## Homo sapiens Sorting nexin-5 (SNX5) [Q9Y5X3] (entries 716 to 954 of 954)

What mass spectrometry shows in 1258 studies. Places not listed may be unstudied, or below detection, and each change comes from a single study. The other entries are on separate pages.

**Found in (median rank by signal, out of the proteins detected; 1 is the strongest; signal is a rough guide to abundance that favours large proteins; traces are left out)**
- bile duct — rank 2500 of 4600 (1 study)
- Huh7 xenograft tumor (Homo sapiens with Mus musculus) — rank 2400 of 4400 (1 study)
- rectal cancer — rank 2300 of 4000 (1 study)
- SF188 cells — rank 1900 of 2800 (1 study)
- bronchial epithelial cells (Homo sapiens with Severe acute respiratory syndrome-related coronavirus) — rank 2700 of 5400 (1 study)
- DKFZ-BT66 cells — rank 2800 of 5700 (1 study)
- NCI-H2030 cells — rank 2800 of 5600 (2 studies, 2400 to 3100)
- bone marrow mesenchymal progenitor cells — rank 2200 of 3500 (1 study)
- temporal lobe — rank 2300 of 3800 (1 study)
- BT40 cells — rank 2500 of 4600 (1 study)
- C-28/I2 cells — rank 2300 of 3800 (1 study)
- A1847 cells — rank 2500 of 4400 (1 study)
- hepatic stellate cells — rank 3000 of 6400 (1 study)
- myoblasts — rank 2200 of 3400 (1 study)
- proximal tubular epithelial cells — rank 3100 of 6400 (1 study)
- SW1990 cells — rank 3200 of 7000 (1 study)
- blood outgrowth endothelial cells — rank 3600 of 8300 (1 study)
- cholangiocytes — rank 3400 of 7500 (1 study)
- neurons — rank 3000 of 5800 (1 study)
- induced regulatory T cells — rank 2300 of 3500 (1 study)
- glioblastoma stem cells — rank 2300 of 3400 (1 study)
- jejunal enterocytes — rank 3100 of 6200 (1 study)
- NCI-H23 cells — rank 3100 of 6100 (2 studies, 2300 to 3900)
- DKFZ-BT40 cells — rank 3000 of 5600 (1 study)
- pancreatic cancer cell lines — rank 2400 of 3500 (1 study)
- soleus muscle — rank 2400 of 3600 (1 study)
- D283 Med cells — rank 4000 of 9600 (1 study)
- meibomian gland carcinoma cells — rank 2500 of 3800 (1 study)
- bronchial epithelial cells (Homo sapiens with Severe acute respiratory syndrome coronavirus 2) — rank 3000 of 5400 (1 study)
- parietal cortex — rank 2500 of 3700 (1 study)
- QH cells — rank 2500 of 3500 (1 study)
- ERα-CALUX cells — rank 2900 of 4700 (1 study)
- nasal epithelium ALI culture — rank 2800 of 4300 (1 study)
- nasal epithelium ALI culture (Homo sapiens with Severe acute respiratory syndrome coronavirus 2) — rank 2900 of 4300 (1 study)
- N/TERT-1 keratinocytes — rank 3700 of 6900 (1 study)
- PEO1 cells — rank 3900 of 6300 (1 study)
- iPSC-derived neurons — rank 4100 of 6900 (5 studies, 1200 to 4500)
- KURAMOCHI cells — rank 3500 of 5100 (1 study)
- iPSC-derived dopaminergic neurons — rank 4700 of 8800 (1 study)
- EGI-1 cells — rank 3900 of 5800 (1 study)
- OV231 cells — rank 4400 of 7200 (1 study)

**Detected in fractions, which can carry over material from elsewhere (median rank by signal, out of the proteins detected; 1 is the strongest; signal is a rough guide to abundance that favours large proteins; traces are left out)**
- HEK293T cells, gel filtration complex fractions — rank 150 of 1500 (1 study)
- ARPE-19 cells, early endosomes — rank 240 of 2600 (1 study)
- ARPE-19 cells, late endosomes — rank 390 of 2400 (1 study)
- HEK293F cells, cytoplasm — rank 630 of 5700 (1 study)
- HEK293T cells, REEP5-positive ER membrane vesicles — rank 580 of 3700 (1 study)
- ARPE-19 cells, extracellular vesicles — rank 400 of 1700 (1 study)
- PLB-985 cells, extracellular vesicles — rank 420 of 1500 (1 study)
- HEK293F cells, cytosol — rank 610 of 2900 (1 study)
- seminal plasma, extracellular vesicles — rank 540 of 2200 (1 study)
- PLB-985 cells, extracellular vesicles (Homo sapiens with Aspergillus fumigatus) — rank 450 of 1500 (1 study)
- Huh7 cells, cytoplasm — rank 870 of 5700 (1 study)
- K562 cells, NP-40-soluble fraction — rank 930 of 5400 (1 study)
- BEAS-2B cells, cytoplasm — rank 800 of 3800 (1 study)
- MOLM-14 cells, extracellular vesicles — rank 690 of 2800 (1 study)
- KE-37 cells, centrosomes — rank 740 of 3000 (1 study)
- fibroblasts, cytosol (Homo sapiens with Murine respirovirus) — rank 1100 of 5900 (1 study)
- NCCIT cells, membranes — rank 810 of 3400 (1 study)
- BLaER1 cells, chromatin — rank 990 of 4800 (1 study)
- fibroblasts, cytosol — rank 1200 of 6100 (1 study)
- HCT116 cells, cytoplasm — rank 800 of 2700 (1 study)
- foreskin fibroblasts, cytoplasm — rank 1200 of 5900 (1 study)
- HEK293T cells, extracellular vesicles — rank 1000 of 4200 (1 study)
- fibroblasts, organelles (Homo sapiens with Murine respirovirus) — rank 1300 of 6700 (1 study)
- virions (Zaire ebolavirus with Homo sapiens) — rank 950 of 3300 (1 study)
- fibroblasts, organelles — rank 1400 of 6700 (1 study)
- cerebral cortex, synaptoneurosomes — rank 1300 of 5400 (1 study)
- HEK293 cells, soluble fraction — rank 1100 of 4200 (1 study)
- Jurkat cells, extracellular vesicles — rank 1200 of 4600 (1 study)
- HEK293T cells, microsomes — rank 1400 of 6400 (1 study)
- LS1034 cells, culture medium — rank 1400 of 5700 (1 study)
- spinal cord, synaptoneurosomes — rank 1400 of 5500 (1 study)
- liver, microsomes — rank 1100 of 3800 (1 study)
- vascular smooth muscle cells, extracellular vesicles — rank 1200 of 3900 (1 study)
- metastatic melanoma tissue, extracellular vesicles — rank 1500 of 6000 (1 study)
- retinal pigment epithelium, mitochondria-enriched fraction — rank 1200 of 4100 (1 study)
- LAPC-4 cells, extracellular vesicles — rank 1600 of 5600 (1 study)
- A549 cells, early endosomes (Homo sapiens with Influenza A virus) — rank 1900 of 7400 (1 study)
- A549 cells, late endosomes (Homo sapiens with Influenza A virus) — rank 2100 of 7200 (1 study)
- engineered vascular tissue, soluble extract — rank 2400 of 8100 (1 study)

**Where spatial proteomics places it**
- cytosol — U2OS cells, NCI-H2009 cells, NCI-H727 cells, THP-1 cells

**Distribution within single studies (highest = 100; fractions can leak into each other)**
- haematopoietic and lymphoid cancer cell lines 100, thyroid cancer cells 94, skin cancer cell lines 85, kidney cancer cell lines 77, down to upper aerodigestive tract cancer cell lines 30
- HCC1569 cells 100, MCF7 cells 84, SK-BR-3 cells 73, LCC2 cells 61, down to HCC1954 cells 44
- MDA-MB-453 cells 100, HCC2157 cells 82, SUM185PE cells 73, MDA-MB-468 cells 73, down to BT-549 cells 53
- Kupffer cells 100, hepatocytes 38, liver sinusoidal endothelial cells 23, hepatic stellate cells 16
- HT-29 cells 100, induced pluripotent stem cells 69, RKO cells 43
- embryoid bodies 100, foreskin fibroblasts 57, embryonic stem cells 53
- THP-1 cells 100, Kasumi-1 cells 84, ME-1 cells 82, UT-7 cells 80, down to SKM-1 cells 35
- COR-L24 cells 100, TT cells 91, KYSE-270 cells 47, SU.86.86 cells 26
- 2102Ep cells 100, embryonic stem cells 41, foreskin fibroblasts 32
- HuH-6 cells 100, SNU-387 cells 71, Huh7 cells 69, HLE cells 68, down to PH5CH hepatocytes 32
- SK-MEL-2 cells 100, LPS141 cells 93, A431 cells 85, MCF7 cells 82, down to NCI-H1975 cells 35
- PANC-1 cells 100, AsPC-1 cells 90, Panc 10.05 cells 66, MIA PaCa-2 cells 58, down to SW1990 cells 18
- Huh-6 cells 100, SNU-387 cells 70, Huh7 cells 68, HLE cells 68, down to PH5CH cells 31
- GIN8 cells membranes 100, GIN28 cells membranes 79, GIN31 cells membranes 60, astrocytes membranes 40
- CaOV3 cells 100, IGROV1 cells 90, A2780 cells 48, SK-OV-3 cells 45, down to KURAMOCHI cells 13
- bone marrow reticulocytes 100, reticulocytes 47, red blood cells 17
- fractions of neural stem cells: cytosol 100, whole 86, nucleus 25
- fractions of HEK293T cells: REEP5-positive ER membrane vesicles 100, whole 49, microsomes 38
- fractions of HEK293T cells: whole 100, microsomes 73, SEC61b-positive ER membrane vesicles 31

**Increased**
- 7 days storage vs immediate processing, citrate tube [large extracellular vesicles isolated from blood plasma of healthy adults]: quantified only in Citrate 7 d (n=3)
- SARS-CoV-2 infection (24 h) vs mock [human Calu-3 cells]: 1.5x (n=3)
- hESC-macrophage engraftment vs no macrophages, day 3 [engineered cardiac microtissues from human embryonic stem cell-derived cardiomyocytes and fibroblasts]: 2.6x (n=7)
- hESC-macrophage engraftment vs no macrophages, day 14 [engineered cardiac microtissues from human embryonic stem cell-derived cardiomyocytes and fibroblasts]: 1.6x (n=9)
- conversion into adipocyte-like cells vs non-converted fibroblasts [normal human dermal fibroblasts cultured in vitro]: 1.7x (n=6)
- embryoid body differentiation vs undifferentiated stem cells [embryoid bodies differentiated from human HS980 embryonic stem cells vs human HS980 embryonic stem cells]: 1.9x (n=3)
- TSPAN3 overexpression vs CD63 overexpression [extracellular vesicles from human HEK-293T cells]: 1.5x (n=3)
- ATG12 knockout vs wild type [day-12 induced neurons derived from human H9 embryonic stem cells]: 1.4x (n=3)
- ATG12 knockout vs wild type [human H9 embryonic stem cell-derived induced neurons at day 20 of differentiation]: 1.4x (n=4)
- lymphocyte-rich hepatocellular carcinoma vs adjacent normal tissue [formalin-fixed paraffin-embedded liver tissue from patients with hepatocellular carcinoma]: 1.5x (n=13)
- day 18 vs day 0 of neuronal induction, 2D culture [human ReNcell neural stem cells differentiated into neurons]: 1.3x (n=2)
- MZ1-resistant vs parental [human SUM159 breast cancer cells]: 1.7x (n=4)
- etoposide-resistant WERI-ETOR vs parental WERI-RB1 [human WERI-RB1 retinoblastoma cells]: 1.5x (n=5)

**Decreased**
- auranofin vs untreated control [human A375 melanoma cells]: 1.7x (n=3)
- osteogenic induction for 14 days vs growth medium (day 0), mock control cells [human ASC/TERT1 adipose-derived mesenchymal stem cells carrying an empty vector]: 1.5x (n=3)
- EBV infection (2 days) vs uninfected [primary B cells isolated from human peripheral blood and cultured]: 1.4x (n=3)
- EBV infection (4 days) vs uninfected [primary B cells isolated from human peripheral blood and cultured]: 1.8x (n=3)
- EBV infection (7 days) vs uninfected [primary B cells isolated from human peripheral blood and cultured]: 2x (n=3)
- EBV infection (14 days) vs uninfected [primary B cells isolated from human peripheral blood and cultured]: 2.6x (n=3)
- EBV infection (28 days) vs uninfected [primary B cells isolated from human peripheral blood and cultured]: 2.7x (n=3)
- alpha variant SARS-CoV-2 (7 days) vs not infected [human Calu-3 lung adenocarcinoma cells]: 1.3x (n=3)
- development group (neonates and infants) vs children and adults [brain microvessels isolated from post-mortem human cortex]: 2.4x (n=10)
- 96 h after BCR stimulation vs before stimulation [primary chronic lymphocytic leukemia B cells from peripheral blood of patients, cultured ex vivo]: 1.6x (n=6)
- interferon gamma (600 ng/ml, 48 h) vs DMSO vehicle control [colorectal cancer patient-derived organoid cells expanded in culture]: 1.3x (n=3)
- cortical organoids (IDMA medium) vs undifferentiated iPSCs [10-week cortical organoids differentiated from human induced pluripotent stem cells vs human induced pluripotent stem cells (UCLiOO017-A-1 line)]: 2.4x (n=3)
- cortical organoids (BrainPhys medium) vs undifferentiated iPSCs [10-week cortical organoids differentiated from human induced pluripotent stem cells vs human induced pluripotent stem cells (UCLiOO017-A-1 line)]: 3.9x (n=3)
- embryoid bodies vs iPSCs [embryoid bodies differentiated from human hi12 iPSCs vs human hi12 induced pluripotent stem cells]: 1.3x (n=3)
- neoplastic parenchyma vs histologically healthy acinar parenchyma [microdissected parenchymal regions of pancreas from pancreatic ductal adenocarcinoma patients]: 2x (n=9)
- COX6B1 knockout vs wild type [human HEK293 cells]: 1.7x (n=3)
- cPDS vs untreated [human HEK293T cells]: 1.6x (n=5)
- HCMV infection (72 h) vs mock, in wild-type cells [human HFF-1 foreskin fibroblasts]: 1.6x (n=4)
- Torin2 (24 h) vs DMSO [human HMC3 microglial cells]: 1.6x (n=3)
- RSL3 vs vehicle (DMSO) [human HT-1080 fibrosarcoma cells]: 1.5x (n=3)
- day 7 vs day 0 of differentiation [human imBMEP-A immortalized bone marrow erythroid progenitor cells]: 2.1x (n=8)
- Ngn2-induced neurons (18 days) vs hiPSCs [human hiPSC-derived Ngn2-induced neurons vs human hiPSCs]: 1.7x (n=2)
- day 8 vs day 0 of neuronal differentiation [H9 human embryonic stem cells differentiating into induced neurons by NGN2 induction]: 1.6x (n=2)
- day 10 vs day 0 of neuronal differentiation [H9 human embryonic stem cells differentiating into induced neurons by NGN2 induction]: 1.9x (n=2)
- day 12 vs day 0 of neuronal differentiation [H9 human embryonic stem cells differentiating into induced neurons by NGN2 induction]: 1.9x (n=2)
- 9 days of differentiation vs undifferentiated iPSCs [human iPSC-derived NGN2-induced glial-free excitatory neurons (igNeurons) differentiated from iPSCs]: 4.6x (n=3)
- day 7 of neuronal induction vs undifferentiated iPSCs [human iPSC-derived cells carrying doxycycline-inducible NGN2, cultured feeder-free]: 2.1x (n=3)
- day 14 of neuronal induction vs undifferentiated iPSCs [human iPSC-derived cells carrying doxycycline-inducible NGN2, cultured feeder-free]: 2.2x (n=3)
- aneurysm tissue without thrombus vs control aorta [infrarenal abdominal aorta tissue from human adults]: 1.6x (n=5)
- iPSC-derived endothelial cells (day 21) vs undifferentiated iPSCs [human iPSC-derived endothelial cells vs human induced pluripotent stem cells]: 2x (n=3)
- day 7 of neuronal differentiation vs undifferentiated iPSCs [human KOLF2.1J iPSCs differentiated into neurons in culture]: 3.8x (n=5)
- day 10 of neuronal differentiation vs undifferentiated iPSCs [human KOLF2.1J iPSCs differentiated into neurons in culture]: 3.6x (n=5)
- day 14 of neuronal differentiation vs undifferentiated iPSCs [human KOLF2.1J iPSCs differentiated into neurons in culture]: 4x (n=5)
- day 21 of neuronal differentiation vs undifferentiated iPSCs [human KOLF2.1J iPSCs differentiated into neurons in culture]: 3.7x (n=5)
- day 28 of neuronal differentiation vs undifferentiated iPSCs [human KOLF2.1J iPSCs differentiated into neurons in culture]: 2.6x (n=5)
- day 5 vs day 0 of doxycycline-induced NGN3 differentiation [human NGN3-inducible iPSC-derived neurons (NGN3m line) differentiated in culture]: 2.6x (n=3)
- day 5 vs day 3 of doxycycline-induced NGN3 differentiation [human NGN3-inducible iPSC-derived neurons (NGN3m line) differentiated in culture]: 2.1x (n=3)
- day 4 of differentiation vs day 0 iPSCs [human Ff-I01 iPSCs differentiated into hepatocyte-like cells in 2D culture]: 1.3x (n=2)
- day 7 of differentiation vs day 0 iPSCs [human Ff-I01 iPSCs differentiated into hepatocyte-like cells in 2D culture]: 2.5x (n=3)
- day 9 of differentiation vs day 0 iPSCs [human Ff-I01 iPSCs differentiated into hepatocyte-like cells in 2D culture]: 1.6x (n=3)
- day 11 of differentiation vs day 0 iPSCs [human Ff-I01 iPSCs differentiated into hepatocyte-like cells in 2D culture]: 1.5x (n=3); this study has 2 more such comparisons
- differentiation day 3 (72 h) vs proliferating myoblasts (day -1) [immortalized human KM155C25 skeletal muscle satellite cells]: 1.3x (n=3)
- differentiation day 4 (96 h) vs proliferating myoblasts (day -1) [immortalized human KM155C25 skeletal muscle satellite cells]: 1.4x (n=3)
- hepatocellular carcinoma tumor vs adjacent non-tumorous liver [immune cell-depleted cell pellets (tumor, hepatocyte and stromal cells) from liver tissue of patients with hepatocellular carcinoma]: 1.7x (n=29)
- day 15 of differentiation vs day 0, wild type [human LUHMES cells differentiated towards neurons in culture]: 2.5x (n=3)
- co-culture with neural progenitor cells vs spheroids alone [human MCF-7 breast cancer cells FACS-sorted from 3D spheroids]: 1.3x (n=4)
- long-term estrogen-deprived (LTED) vs parental, both serum-starved and unstimulated [human MCF7 breast cancer cells]: 1.7x (n=3)
- long-term estrogen-deprived (LTED) cells in their own estrogen-free medium vs parental cells in normal medium [human MCF7 breast cancer cells]: 1.6x (n=3)
- tamoxifen-resistant (TAMR) cells with 4-hydroxytamoxifen vs parental cells in normal medium [human MCF7 breast cancer cells]: 1.5x (n=3)
- long-term estrogen deprivation vs parental regular medium [human MCF7 breast cancer cells]: 1.7x (n=3)
- palbociclib (7 days) vs DMSO, in serum-containing medium [human MDA-MB-231 breast cancer cells]: 1.9x (n=2)
- palbociclib (7 days) vs DMSO, serum-free medium for the last 24 h [human MDA-MB-231 breast cancer cells]: 1.7x (n=3)
- palbociclib (7 days) vs DMSO [serum-free culture medium of human MDA-MB-231 breast cancer cells]: 1.4x (n=3)
- formalin-fixed paraffin-embedded vs fresh frozen preservation [WHO grade I meningioma tumour tissue from patients]: 1.7x (n=8)
- M1 polarization (LPS + IFN-gamma) vs M2 polarization (IL-4 + IL-13) [in vitro polarized macrophages derived from blood monocytes of healthy donors]: 1.6x (n=3)
- 500 nM brequinar (7 days) vs DMSO [human PaTu-8902 pancreatic cancer cells]: 1.8x (n=3)
- 5 uM brequinar (7 days) vs DMSO [human PaTu-8902 pancreatic cancer cells]: 1.7x (n=3)
- long-term zinc treatment vs untreated [human PC-3 prostate cancer cells]: 1.6x (n=3)
- PC3 prostate cancer cells vs benign RWPE-1 cells, both in MEM [human PC3 prostate cancer cells vs human RWPE-1 benign prostate epithelial cells]: 1.7x (n=3)
- differentiated vs undifferentiated, wild type [human SH-SY5Y neuroblastoma cells]: 1.6x (n=3)
- periprosthetic joint infection vs non-infectious arthroplasty failure [sonicate fluid from arthroplasty components removed at revision surgery from people]: 2.7x (n=24)
- FB23-2 (8 µM, 24 h) vs DMSO [patient-derived SU-DIPGXIII diffuse midline glioma cells]: 2x (n=3)
- TNF plus cycloheximide (24 h) vs before treatment [culture supernatant of human THP-1 cells]: 2.1x (n=4)

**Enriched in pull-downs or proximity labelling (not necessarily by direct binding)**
- RAF1 K375M-TurboID vs GFP-TurboID, both in full medium [streptavidin pull-downs of biotinylated proteins from human cells with doxycycline-inducible TurboID fusions]: 3x (n=3)
- RAF1 K375M-TurboID vs GFP-TurboID, both amino acid starved for 30 min [streptavidin pull-downs of biotinylated proteins from human cells with doxycycline-inducible TurboID fusions]: 2.5x (n=3)
- RAF1 catalytic domain-TurboID vs GFP-TurboID, both in full medium [streptavidin pull-downs of biotinylated proteins from human cells with doxycycline-inducible TurboID fusions]: 2.2x (n=3)
- RAF1 catalytic domain-TurboID vs GFP-TurboID, both serum starved for 20 h [streptavidin pull-downs of biotinylated proteins from human cells with doxycycline-inducible TurboID fusions]: 2.4x (n=3)
- RAF1 catalytic domain-TurboID vs GFP-TurboID, both amino acid starved for 30 min [streptavidin pull-downs of biotinylated proteins from human cells with doxycycline-inducible TurboID fusions]: 2.4x (n=3)
- APEX2-ILK induced vs not induced [streptavidin pull-downs of BN2-labeled proteins from human cells with doxycycline-inducible APEX2-ILK]: 2x (n=3)
- anti-Protrudin immunoprecipitation vs no-antibody control [immunoprecipitates from DSP-crosslinked human HCT116 cells]: 2.4x (n=3)
- TOM20-miniTurbo BioID vs CPT1A-miniTurbo BioID control [streptavidin pull-downs of biotinylated proteins from human HCT116 cells expressing endogenous miniTurbo fusions]: 2.9x (n=2)
- TurboID-MCL1 pull-down vs TurboID-GFP alone [streptavidin pull-downs from human HCT116 cells expressing TurboID-MCL1 vs streptavidin pull-downs from human HCT116 cells expressing TurboID-GFP]: 15x (n=3)
- HA-miniTurboID-DPP9 pull-down vs DPP9 knockout cells without bait [streptavidin pull-downs of biotinylated proteins from human HEK293 DPP9 knockout Flp-In T-REx cells]: quantified only in mTB-DPP9 bait (n=3)
- HA-miniTurboID-DPP9 S730A pull-down vs cells without bait, both with thapsigargin [streptavidin pull-downs of biotinylated proteins from human HEK293 DPP9 knockout Flp-In T-REx cells]: 9.9x (n=2)
- anti-CCT3 IP vs mock IgG IP, nuclear fraction [pull-downs from the nuclear fraction of DSP-crosslinked human HEK293-F cells]: quantified only in nucleus CCT3 (n=4)
- HA-ACKR3 pull-down vs empty plasmid mock pull-down [anti-HA pull-downs from human HEK293T cells transiently transfected with plasmid]: 5x (n=3)
- miniTurbo-CSNK1G3 (30 min biotin) vs miniTurbo-V5 alone (60 min biotin) [streptavidin pull-downs from human HEK293T cells]: quantified only in CK1γ3 bait (n=3)
- PSMA4-BirA* pull-down vs BirA* alone [streptavidin pull-downs from human HEK293T (Flp-In T-REx 293) cells with tetracycline-induced expression of the biotin ligase BirA*, grown with biotin]: 4.2x (n=4)
- PSMC2-BirA* pull-down vs BirA* alone [streptavidin pull-downs from human HEK293T (Flp-In T-REx 293) cells with tetracycline-induced expression of the biotin ligase BirA*, grown with biotin]: 6.3x (n=4)
- split TurboID tau repeat domain proximity labeling vs mock transfection [streptavidin pull-downs of biotinylated proteins from human HEK293T cells]: quantified only in split TurboID TauRD (n=6)
- IRE1β-TurboID vs V5-TurboID control, both with DMSO [streptavidin pull-downs of biotinylated proteins from human HMC-1.2 mast cell leukemia cells expressing IRE1β-TurboID vs streptavidin pull-downs of biotinylated proteins from human HMC-1.2 mast cell leukemia cells expressing V5-TurboID]: 3.7x (n=3)
- IRE1β-TurboID vs V5-TurboID control, both with tunicamycin [streptavidin pull-downs of biotinylated proteins from human HMC-1.2 mast cell leukemia cells expressing IRE1β-TurboID vs streptavidin pull-downs of biotinylated proteins from human HMC-1.2 mast cell leukemia cells expressing V5-TurboID]: 4.5x (n=3)
- pac-17-HDHA probe with UV vs without UV [primary human M2 macrophages differentiated from monocytes with M-CSF, probe pull-downs]: 2.9x (n=3)
- BirA-KINDLIN3 vs wild type, both with biotin [streptavidin pull-downs from human NB4 promyelocytic leukemia cells differentiated with ATRA for 7 days]: 65x (n=3)
- BirA-KINDLIN3 vs wild type, both without added biotin [streptavidin pull-downs from human NB4 promyelocytic leukemia cells differentiated with ATRA for 7 days]: 3.5x (n=3)
- TurboID-TAp53β pull-down vs TurboID alone [streptavidin pull-downs from human U2OS Flp-In T-REx cells expressing TurboID fusions, induced with tetracycline for 24 h]: quantified only in TAp53β (n=3)
- TurboID-Δ40p53α pull-down vs TurboID alone [streptavidin pull-downs from human U2OS Flp-In T-REx cells expressing TurboID fusions, induced with tetracycline for 24 h]: quantified only in Δ40p53α (n=3)
- 3xFLAG-NCOA7-AS pull-down vs control pull-down [anti-FLAG pull-downs from human U87-MG glioblastoma cells stably expressing NCOA7-AS constructs]: 550x (n=3)

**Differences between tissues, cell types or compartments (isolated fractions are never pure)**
- embryonal carcinoma cells vs foreskin fibroblasts [Homo sapiens]: 3x higher (n=3)
- blood outgrowth endothelial cells vs umbilical vein endothelial cells, both untreated [Homo sapiens]: 1.6x lower (n=3)
- immune-enriched vs tumor-enriched cellular neighborhood [archival FFPE triple-negative breast cancer tissue, laser-microdissected cellular neighborhoods]: 3.8x higher (n=4)
- nucleus vs cytosol, resting cells [Homo sapiens CD4+ T cells]: 5.3x lower (n=3)
- membrane/organelle fraction vs cytosol, resting cells [Homo sapiens CD4+ T cells]: 3x lower (n=3)
- CD8+ T cells vs B cells [Homo sapiens]: 8.5x lower (n=4)
- nuclear vs cytoplasmic fraction, mock-infected [Homo sapiens foreskin fibroblasts]: 4.9x lower (n=3)
- nuclear fraction vs cytoplasmic fraction [Homo sapiens HEK293F cells]: 3.8x lower (n=4)
- microsomes vs cell lysate [human HEK293T cells expressing cleavable epitope-tagged REEP5]: 1.3x lower (n=3)
- microsomes vs cell lysate [human HEK293T cells expressing cleavable epitope-tagged SEC61b]: 1.4x lower (n=3)
- HepG2 cells vs PH5CH hepatocytes [Homo sapiens]: 1.8x higher (n=3)
- HLE cells vs PH5CH hepatocytes [Homo sapiens]: 2x higher (n=3)
- HT-29 cells vs iPSCs [Homo sapiens]: 1.4x higher (n=3)
- HUVECs vs iPSCs [Homo sapiens]: 2x lower (n=3)
- KURAMOCHI vs OVSAHO cells [Homo sapiens]: 2.7x lower (n=6)
- KURAMOCHI vs NIHOVCAR3 cells [Homo sapiens]: 2.5x lower (n=6)
- KURAMOCHI vs CAOV3 cells [Homo sapiens]: 7.7x lower (n=6)
- monocytes vs CD8+ T cells [Homo sapiens]: 3.6x higher (n=4)
- nucleus vs whole cell input [human neural stem cells]: 3.3x lower (n=4)
- nucleus vs cytosol [human neural stem cells]: 3.9x lower (n=4)
- hSYN1::dTomato+ neurons vs SOX2::EGFP+ progenitors at day 40 [Homo sapiens]: 2.4x lower (n=3)
- hSYN1::dTomato+ neurons vs SOX2::EGFP+ progenitors at day 60 [Homo sapiens]: 2.8x lower (n=3)
- hSYN1::dTomato+ neurons vs SOX2::EGFP+ progenitors at day 90 [Homo sapiens]: 2.3x lower (n=3)
- hSYN1::dTomato+ neurons vs SOX2::EGFP+ progenitors at day 120 [Homo sapiens]: 2x lower (n=3)
- stroma vs tumor epithelium [Homo sapiens]: 1.8x higher (n=15)
- RKO cells vs iPSCs [Homo sapiens]: 1.6x lower (n=3)
- fibroblast-like synoviocytes vs mesenchymal stromal cells [Homo sapiens]: 1.9x higher (n=5)

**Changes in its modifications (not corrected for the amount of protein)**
- K337 ubiquitination (diGly remnant on lysine) (Q9Y5X3): CCNF knockout vs wild type [human SH-SY5Y cells]: 2.3x higher (n=4)
- S193 phosphorylation (Q9Y5X3): 10% serum (10 min) vs untreated [human BT-474 cells]: 3.4x lower (n=4)
- S22 phosphorylation (Q9Y5X3): CRP-XL (10 µg/ml, 5 min) vs resting [washed blood platelets from healthy adult volunteers]: 1.5x higher (n=5)
- S22 phosphorylation (Q9Y5X3): 10% serum (10 min) vs untreated [human BT-474 cells]: 96x lower (n=4)
- S22 phosphorylation (Q9Y5X3): 10% serum (10 min) vs untreated [human cardiac myocytes (HCM) in culture]: 1.9x higher (n=4)
- S22 phosphorylation (Q9Y5X3): 10% serum (10 min) vs untreated [human DLD-1 cells]: 2.1x higher (n=4)
- S22 phosphorylation (Q9Y5X3): 10% serum (10 min) vs untreated [human HaCaT cells]: 3.9x higher (n=4)
- S22 phosphorylation (Q9Y5X3): long-term estrogen-deprived (LTED) vs parental, both serum-starved and unstimulated [human MCF7 breast cancer cells]: 7.2x lower (n=3)
- S22 phosphorylation (Q9Y5X3): 10% serum (10 min) vs untreated [human MIA PaCa-2 cells]: 1.8x higher (n=4)
- S22 phosphorylation (Q9Y5X3): 10% serum (10 min) vs untreated [human ML-1 cells]: 4.5x higher (n=4)
- S22 phosphorylation (Q9Y5X3): SCF (8 min) vs untreated [human skin-derived mast cells cultured from skin]: quantified only in SCF 8 min (n=3)